## Skim milk proteome of mid-lactation Holstein cows before a feed restriction trial

Skim milk was collected at morning milking, before feeding, from mid-lactation Holstein dairy cows on their normal ad libitum total mixed ration. The samples were taken just before the start of a short, severe feed restriction. Proteins were separated on a gel, digested with trypsin and quantified by label-free spectral counting.

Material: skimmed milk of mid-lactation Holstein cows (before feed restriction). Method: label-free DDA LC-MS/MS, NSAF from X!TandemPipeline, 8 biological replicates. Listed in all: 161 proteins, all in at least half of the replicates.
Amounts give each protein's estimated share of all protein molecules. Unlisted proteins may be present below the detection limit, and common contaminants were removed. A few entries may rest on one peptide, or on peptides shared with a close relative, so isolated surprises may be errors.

Kappa-casein (CSN3): 11%; Major allergen beta-lactoglobulin (B5B0D4): 9.8%; Alpha-S2-casein (CSN1S2): 9.4%; Alpha-S1-casein (CSN1S1): 8%; Uncharacterized protein (PAEP): 6.2%; Enterotoxin-binding glycoprotein PP20K (Q9TRB9): 5.4%; Beta-casein (CSN2): 3.7%; Serum albumin (ALB): 2%.
Lactotransferrin (LTF): 2%; Lactoferrin (B3VTM3): 2%; Glycosylation-dependent cell adhesion molecule 1 (GLYCAM1): 1.9%; Lactotransferrin (Q8MII0): 1.9%; Lactadherin (MFGE8): 1.7%; Alpha-lactalbumin (LALBA): 1.7%; Butyrophilin subfamily 1 member A1 (BTN1A1): 1.1%; Fatty acid-binding protein, heart (FABP3): 0.98%.
Immunoglobulin light chain, lambda gene cluster (IGL@): 0.94%; Perilipin-2 (PLIN2): 0.94%; IGLL1 protein (IGLL1): 0.86%; Complement C3 (C3): 0.84%; Xanthine dehydrogenase/oxidase (XDH): 0.83%; Beta lactoglobulin D (bLG): 0.8%; Polymeric immunoglobulin receptor (PIGR): 0.72%; NPC intracellular cholesterol transporter 2 (NPC2): 0.68%.
Ig-like domain-containing protein (A0A3Q1M3L6): 0.67%; Ig-like domain-containing protein (A5PK72): 0.65%; Lipoprotein lipase (LPL): 0.59%; Angiogenin-1 (ANG1): 0.59%; Uncharacterized protein (G3N0V0): 0.53%; Ig mu chain C region (A0A3Q1M032): 0.49%; Ras-related protein Rab-18 (RAB18): 0.44%; Uncharacterized protein (A0A3Q1N2B9): 0.43%.
Cysteine-rich secretory protein 2 (CRISP3): 0.42%; Broad substrate specificity ATP-binding cassette transporter ABCG2 (ABCG2): 0.42%; Peptidyl-prolyl cis-trans isomerase A (PPIA): 0.41%; Ribonuclease 4 (RNASE4): 0.41%; Rho-related GTP-binding protein RhoC (RHOC): 0.41%; Serotransferrin (TF): 0.39%; RAB1A, member RAS oncogene family (RAB1A): 0.39%; Beta-2-microglobulin (B2M): 0.38%.
Ras-related protein Rab-11A (RAB11A): 0.38%; Fibrinogen gamma-B chain (FGG): 0.37%; Sulfhydryl oxidase (QSOX1): 0.35%; Lactoperoxidase (LPO): 0.34%; Ig-like domain-containing protein (A0A3Q1LUE9): 0.31%; Ras-related C3 botulinum toxin substrate 1 (RAC1): 0.3%; HHIP like 2 (HHIPL2): 0.3%; Sodium-dependent phosphate transport protein 2B (SLC34A2): 0.3%.
Prostaglandin-H2 D-isomerase (PTGDS): 0.29%; Metalloproteinase inhibitor 3 (TIMP3): 0.29%; Actin, cytoplasmic 1 (ACTB): 0.28%; Actin, cytoplasmic 2 (ACTG1): 0.28%; Platelet glycoprotein 4 (CD36): 0.28%; Ig-like domain-containing protein (G5E5T5): 0.28%; Uncharacterized protein (LOC100847119): 0.27%; ADP-ribosylation factor 1 (ARF1): 0.27%.
Lipocalin 2 (LCN2): 0.26%; Apolipoprotein A-I (APOA1): 0.26%; Isocitrate dehydrogenase (IDH1): 0.26%; Zinc-alpha-2-glycoprotein (AZGP1): 0.26%; Ras-related C3 botulinum toxin substrate 2 (RAC2): 0.26%; Secretoglobin family 1D member (SCGB1D): 0.26%; Ras-related protein Rab-11B (RAB11B): 0.25%; Fibroblast growth factor-binding protein 1 (FGFBP1): 0.24%.
IGK protein (IGK): 0.23%; Ig-like domain-containing protein (A0A3Q1LSF0): 0.22%; Serpin A3-7 (SERPINA3-7): 0.22%; Glycoprotein 2 (GP2): 0.22%; Ig-like domain-containing protein (F1MZ96): 0.21%; Serpin family G member 1 (SERPING1): 0.21%; CD9 antigen (CD9): 0.21%; Pancreatic adenocarcinoma upregulated factor-like (LOC104975830): 0.2%.
Cellular repressor of E1A stimulated genes 1 (CREG1): 0.2%; CD59 molecule (CD59): 0.2%; Guanine nucleotide-binding protein G(I)/G(S)/G(T) subunit beta-1 (GNB1): 0.19%; Factor XIIa inhibitor (P50448): 0.19%; Ras-related protein Rap-1b (RAP1B): 0.19%; Beta-1,4-galactosyltransferase 1 (B4GALT1): 0.19%; Histone H4 (P62803): 0.17%; Ig-like domain-containing protein (A0A3Q1LPG0): 0.17%.
Cell division control protein 42 homolog (CDC42): 0.17%; Odorant-binding protein-like (MGC151921): 0.17%; Ig-like domain-containing protein (A5D7Q2): 0.17%; Guanine nucleotide-binding protein G(I)/G(S)/G(T) subunit beta-2 (GNB2): 0.16%; Monocyte differentiation antigen CD14 (CD14): 0.15%; Annexin (ANXA5): 0.15%; Rho GDP-dissociation inhibitor 1 (ARHGDIA): 0.15%; Uncharacterized protein (GGT1): 0.14%.
Heat shock cognate 71 kDa protein (HSPA8): 0.14%; Ras-related protein Rab-7a (RAB7A): 0.14%; Serpin A3-2 (SERPINA3-2): 0.14%; Fatty acid synthase (FASN): 0.13%; Actin, alpha skeletal muscle (ACTA1): 0.13%; ADP-ribosylation factor 4 (ARF4): 0.13%; Fibrinogen alpha chain (FGA): 0.13%; Fibrinogen beta chain (FGB): 0.13%.
1-acyl-sn-glycerol-3-phosphate acyltransferase alpha (AGPAT1): 0.12%; Synaptobrevin homolog YKT6 (YKT6): 0.12%; Folate receptor alpha (FOLR1): 0.12%; Uncharacterized protein (LIPG): 0.11%; Elongation factor 1-alpha 1 (EEF1A1): 0.11%; Ig-like domain-containing protein (G3MXG6): 0.11%; Vesicle amine transport 1 (VAT1): 0.11%; Polyubiquitin-B (UBB): 0.11%.
Mucin-15 (MUC15): 0.11%; Dehydrogenase/reductase (SDR family) member 1 (DHRS1): 0.1%; Serpin A3-3 (SERPINA3-3): 0.1%; Chitinase-3-like protein 1 (CHI3L1): 0.098%; Endopin 2C (Q32T06): 0.095%; Mucin-1 (MUC1): 0.094%; NADH-cytochrome b5 reductase 3 (CYB5R3): 0.093%; Sodium/nucleoside cotransporter (SLC28A3): 0.092%.
Uncharacterized protein (ACTBL2): 0.091%; RAB2A, member RAS oncogene family (RAB2A): 0.089%; Vitamin D-binding protein (GC): 0.088%; Ezrin (EZR): 0.086%; Small COPII coat GTPase SAR1A (SAR1A): 0.084%; Cysteine-rich secretory protein LCCL domain-containing 2 (CRISPLD2): 0.084%; KRAS proto-oncogene, GTPase (KRAS): 0.083%; Serpin A3-6 (SERPINA3-6): 0.083%.
Lipopolysaccharide-binding protein (LBP): 0.08%; Cofilin-1 (CFL1): 0.079%; Ras-related protein Rab-8A (RAB8A): 0.077%; Rab GDP dissociation inhibitor beta (GDI2): 0.076%; CD81 antigen (CD81): 0.073%; Cathepsin D (CTSD): 0.069%; Tetranectin (CLEC3B): 0.069%; RAB10 protein (RAB10): 0.068%.
RAB35 protein (RAB35): 0.068%; Lymphocyte antigen 96 (LY96): 0.065%; Gelsolin (GSN): 0.062%; Ras-related protein Rab-3B (RAB3B): 0.061%; Heat shock 70 kDa protein 1B (HSPA1B): 0.058%; RAB2B, member RAS oncogene family (RAB2B): 0.055%; DnaJ homolog subfamily C member 3 (DNAJC3): 0.054%; Ras-related protein Rab-6B (RAB6B): 0.053%.
Endoplasmic reticulum chaperone BiP (HSPA5): 0.053%; 5'-nucleotidase (NT5E): 0.052%; Alpha-2-HS-glycoprotein (AHSG): 0.052%; PP1201 protein (TMBIM1): 0.052%; Glucosidase II alpha subunit (GANAB): 0.043%; Inhibitor of carbonic anhydrase (LOC525947): 0.043%; Osteopontin (SPP1): 0.041%; Serine protease HTRA1 (HTRA1): 0.038%.
Keratin, type II cytoskeletal 7 (KRT7): 0.038%; Complement component C7 (C7): 0.037%; Kininogen-2 (KNG2): 0.037%; 45 kDa calcium-binding protein (SDF4): 0.037%; Cartilage acidic protein 1 (CRTAC1): 0.036%; Kininogen-1 (KNG1): 0.035%; Complement factor B (CFB): 0.034%; Thrombospondin-1 (THBS1): 0.033%.
Moesin (MSN): 0.031%; Alpha-1-antiproteinase (SERPINA1): 0.029%; Chitinase domain-containing protein 1 (CHID1): 0.028%; Nucleotide exchange factor SIL1 (SIL1): 0.025%; Uncharacterized protein (LOC107131209): 0.023%; Alpha-1B-glycoprotein (A1BG): 0.022%; Uncharacterized protein (C4A): 0.018%; Antithrombin-III (SERPINC1): 0.015%.
Protein OS-9 (OS9): 0.012%.

Caseins, beta-lactoglobulin and the whey glycoprotein PP20K lead the list, followed by lactoferrin, lactadherin and alpha-lactalbumin. Milk fat globule membrane proteins such as butyrophilin, xanthine dehydrogenase and perilipin-2 are prominent, alongside blood-derived serum albumin, immunoglobulin chains and complement C3. Beta-casein ranks lower than its true abundance in milk would suggest, which probably reflects how spectral counting handles its few usable tryptic peptides; lactoferrin and beta-lactoglobulin each appear under more than one database entry.